**EEF1B2 (Elongation factor 1-beta) in Felis catus**

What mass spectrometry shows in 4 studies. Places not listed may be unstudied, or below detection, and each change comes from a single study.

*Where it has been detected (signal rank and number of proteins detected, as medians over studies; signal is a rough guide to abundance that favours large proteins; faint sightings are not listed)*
  oocytes  #77 of 3200 (1 study)
  renal medulla  #340 of 2400 (1 study)
  renal cortex  #410 of 2600 (1 study)
  brain  #410 of 1300 (1 study)
  skeletal muscle  #970 of 2100 (1 study)
  connective tissue  #1100 of 1800 (1 study)